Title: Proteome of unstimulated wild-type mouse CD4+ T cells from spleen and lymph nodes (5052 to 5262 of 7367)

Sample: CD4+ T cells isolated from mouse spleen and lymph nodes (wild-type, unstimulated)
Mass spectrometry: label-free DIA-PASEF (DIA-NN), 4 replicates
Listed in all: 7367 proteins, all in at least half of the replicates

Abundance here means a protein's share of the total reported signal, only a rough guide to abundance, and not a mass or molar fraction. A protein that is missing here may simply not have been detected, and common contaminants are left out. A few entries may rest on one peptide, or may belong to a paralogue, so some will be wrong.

Gene	Protein id	Amount (ppm)	Found in
Atp6ap1	Q9R1Q9	22	4/4
Pik3cg	Q9JHG7	22	4/4
Kdm5c	P41230	22	4/4
Kat5	Q8CHK4	22	3/4
Chd7	A2AJK6	22	4/4
Sbno2	Q7TNB8	22	4/4
Usp10	P52479	22	4/4
Hmg20b	Q9Z104	22	4/4
Cnot8	Q9D8X5	22	4/4
Gp1ba	O35930	22	4/4
Nqo1	Q64669	22	4/4
Ankrd50	F7BE84	22	4/4
Tmem41b	Q8K1A5	22	3/4
Zbtb20	Q8K0L9	22	4/4
Npat	Q8BMA5	22	4/4
Jund	P15066	22	4/4
Dst	Q91ZU6	22	3/4
Rmdn1	Q9DCV4	22	4/4
Gramd1b	Q80TI0	22	3/4
Cog2	Q921L5	22	4/4
Hacd2	Q9D3B1	22	4/4
Rab27b	Q99P58	22	4/4
Poll	Q9QXE2	22	4/4
Q3U6N9	Q3U6N9	22	4/4
Rdh13	Q8CEE7	22	4/4
Trim65	Q8BFW4	22	4/4
Epm2aip1	Q8VEH5	22	4/4
Ciao3	Q7TMW6	22	4/4
Ralbp1	Q62172	22	4/4
L3mbtl2	P59178	22	4/4
Dhrs13	Q5SS80	22	4/4
Hivep2	Q3UHF7	22	4/4
Galnt10	Q6P9S7	22	4/4
F5	O88783	22	4/4
Fam168a	Q8BGZ2	22	4/4
Wrap73	Q9JM98	22	4/4
Zdhhc13	Q9CWU2	22	4/4
Ncaph2	Q8BSP2	22	4/4
Zbtb7b	Q64321	22	4/4
Slc1a5	P51912	22	4/4
Lgals8	Q9JL15	22	4/4
Skap2	Q3UND0	22	4/4
Tnrc6b	Q8BKI2	22	4/4
Nrp1	P97333	22	4/4
Trabd	Q99JY4	22	4/4
Zfand2b	Q91X58	22	4/4
Orc3	Q9JK30	22	4/4
Golph3	Q9CRA5	22	4/4
Dnajc1	Q61712	22	4/4
Sp4	Q62445	22	4/4
Ipo8	Q7TMY7	22	4/4
Slc27a1	Q60714	22	4/4
Ganc	Q8BVW0	22	4/4
Ak6	Q8VCP8	22	2/4
Cux1	P53564	22	4/4
Golga7	Q91W53	22	4/4
D030056L22Rik	Q3U2A5	22	4/4
Rmnd5a	Q80YQ8	22	4/4
Grcc10	O35127	22	4/4
Dnajc21	E9Q8D0	22	4/4
Thnsl1	Q8BH55	22	4/4
Gid8	Q9D7M1	22	4/4
Mrpl4	Q9DCU6	22	4/4
Dnajb4	Q9D832	22	4/4
Tusc3	Q8BTV1	22	4/4
Ambra1	A2AH22	22	4/4
Plch1	Q4KWH5	22	2/4
Mars2	Q499X9	22	4/4
Serpind1	P49182	22	4/4
Glrx5	Q80Y14	22	4/4
Pelo	Q80X73	22	4/4
Itih4	A6X935	22	4/4
Sdf2	Q9DCT5	22	3/4
Dusp23	Q6NT99	22	4/4
Flywch1	Q8CI03	22	4/4
Zmym3	Q9JLM4	22	4/4
Cog6	Q8R3I3	22	4/4
Slc25a35	Q5SWT3	22	4/4
Arhgef10l	A2AWP8	22	4/4
Ndufaf7	Q9CWG8	22	4/4
Iqcf3	A0A571BEE9	22	4/4
Aldh3b1	Q80VQ0	22	4/4
Cpq	Q9WVJ3	22	4/4
Zeb1	Q64318	22	4/4
Mfsd6	D3Z183	22	4/4
Gatad1	Q920S3	22	4/4
Bloc1s4	Q8VED2	22	3/4
Timp3	P39876	22	4/4
Klhl6	Q6V595	21	4/4
Mllt6	B1AR09	21	4/4
Tbc1d20	Q9D9I4	21	4/4
Cpped1	Q8BFS6	21	4/4
Plekha5	E9Q6H8	21	4/4
Sidt2	Q8CIF6	21	4/4
Thtpa	Q8JZL3	21	4/4
Creld1	Q91XD7	21	3/4
Slc9a1	Q61165	21	4/4
Slbp	P97440	21	4/4
Trbv13-2	A0A140T8N6	21	4/4
Kif4	P33174	21	4/4
Epdr1	Q99M71	21	3/4
Prpf39	Q8K2Z2	21	4/4
Znf146	Q8BQN6	21	4/4
Lad1	P57016	21	4/4
Ggh	Q9Z0L8	21	4/4
Supt3	Q8BVY4	21	4/4
Irak1	Q62406	21	4/4
Ntaq1	Q80WB5	21	4/4
Pdlim7	Q3TJD7	21	4/4
Lin37	Q9D8N6	21	3/4
Rtn2	O70622	21	4/4
Prune1	Q8BIW1	21	4/4
Vps53	Q8CCB4	21	4/4
Xxylt1	Q3U4G3	21	4/4
Ube3c	Q80U95	21	4/4
Chchd6	Q91VN4	21	4/4
Lpcat4	Q6NVG1	21	4/4
Custos	Q3UY34	21	4/4
Med4	Q9CQA5	21	4/4
Pxk	Q8BX57	21	4/4
Nxt1	Q9QZV9	21	4/4
Rabgap1l	A6H6A9	21	4/4
Uap1	Q91YN5	21	4/4
Sil1	Q9EPK6	21	4/4
Dhx34	Q9DBV3	21	4/4
Slc25a13	Q9QXX4	21	4/4
Hacl1	Q9QXE0	21	4/4
Ank1	Q02357	21	4/4
Nagk	Q9QZ08	21	4/4
Trex1	Q91XB0	21	4/4
Hmgxb4	Q80Y32	21	4/4
Spice1	Q8C804	21	4/4
Kat2a	Q9JHD2	21	4/4
Jmjd7	P0C872	21	4/4
Znhit6	Q3UFB2	21	4/4
Smg6	P61406	21	4/4
Ahdc1	Q6PAL7	21	4/4
Carhsp1	Q9CR86	21	4/4
Rab9a	Q9R0M6	21	4/4
Zswim8	Q3UHH1	21	4/4
2700062C07Rik	A0A3Q4EGR9	21	4/4
Dnajb3	O35723	21	4/4
Caap1	Q8VDY9	21	4/4
Ubac1	Q8VDI7	21	4/4
Rreb1	Q3UH06	21	4/4
Bloc1s5	Q8R015	21	4/4
Mturn	Q8CGA4	21	4/4
Hdac6	Q9Z2V5	21	4/4
Hk2	O08528	21	4/4
Nfkbib	Q60778	21	4/4
Mybpc1	A0A571BEN1	21	3/4
Wdr45	Q91VM3	21	4/4
Aven	Q9D9K3	21	4/4
Senp6	Q6P7W0	21	4/4
Cfap298	Q8BL95	21	4/4
Tdp2	Q9JJX7	21	4/4
Kpna6	O35345	21	4/4
Tcf25	Q8R3L2	21	4/4
Znhit3	Q9CQK1	21	4/4
Gzmb	P04187	21	3/4
Ccnc	Q62447	21	4/4
Rinl	Q80UW3	21	4/4
Arid4b	A2CG63	21	4/4
Hhatl	Q9D1G3	21	3/4
Mtmr2	Q9Z2D1	21	4/4
Anxa3	O35639	21	4/4
B4galt1	P15535	21	4/4
Isca2	Q9DCB8	21	4/4
Aph1a	Q8BVF7	21	4/4
Wdtc1	Q80ZK9	21	4/4
Aida	Q8C4Q6	21	4/4
Mcrs1	Q99L90	21	4/4
Fastkd2	Q922E6	21	4/4
Lyst	P97412	21	4/4
Smarcd3	Q6P9Z1	21	4/4
Map3k4	O08648	21	4/4
Plg	P20918	21	4/4
Fam3a	Q9D8T0	21	4/4
Erich1	E9PY43	21	4/4
Atf2	P16951	21	4/4
Plcb2	A3KGF7	21	4/4
Tm9sf1	Q9DBU0	21	4/4
Haus4	Q8BFT2	21	4/4
Mapkapk3	Q3UMW7	21	4/4
Wdr45b	Q9CR39	21	4/4
Fam98c	E9PYD1	21	4/4
Rnf123	Q5XPI3	21	4/4
Gna11	P21278	21	4/4
Net1	Q9Z206	21	3/4
Gba2	Q69ZF3	21	4/4
Dmd	P11531	21	3/4
Pms2	P54279	21	4/4
Rbm42	Q91V81	21	4/4
Alg9	Q8VDI9	21	4/4
Pde2a	Q922S4	21	4/4
Ythdc2	B2RR83	21	4/4
Wls	Q6DID7	21	4/4
Wbp4	Q61048	21	4/4
Exoc3	Q6KAR6	21	4/4
Ntan1	Q64311	21	4/4
N4bp2l2	Q8JZS6	20	4/4
Ssh2	Q5SW75	20	4/4
Atg2a	Q6P4T0	20	4/4
Ksr1	Q61097	20	4/4
Anks1a	P59672	20	4/4
Abhd16a	Q9Z1Q2	20	4/4
Hspb1	P14602	20	4/4
Marchf5	Q3KNM2	20	4/4
Ap4e1	Q80V94	20	3/4
Ube2f	Q9CY34	20	4/4
Dock7	Q8R1A4	20	4/4